Transmembrane protein (TGGT1_215980), Toxoplasma gondii

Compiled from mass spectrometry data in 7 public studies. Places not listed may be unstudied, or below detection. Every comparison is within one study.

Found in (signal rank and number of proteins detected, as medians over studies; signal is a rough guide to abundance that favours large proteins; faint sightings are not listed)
- cultured cells  #240 of 2600 (1 study)
- tachyzoites  #360 of 4400 (3 studies, 270 to 910)

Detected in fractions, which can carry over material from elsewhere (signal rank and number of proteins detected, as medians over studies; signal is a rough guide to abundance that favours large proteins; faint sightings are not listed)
- tachyzoites, secreted proteins  #8 of 610 (1 study)
- tachyzoites, vesicle-depleted supernatant  #34 of 510 (1 study)

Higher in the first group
- Toxoplasma gondii infection vs uninfected — cultured human cells — quantified only in infected (n=6)
- Toxoplasma gondii infection vs uninfected — mitochondria enriched from cultured human cells — quantified only in infected (n=3)

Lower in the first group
- RNA-binding-deficient TgPRO mutant vs wild-type TgPRO, both at ambient 21% oxygen — Toxoplasma gondii tachyzoites (RH dKU80 background) complemented with TgPRO, grown in human fibroblasts and isolated — 1.6-fold (n=3)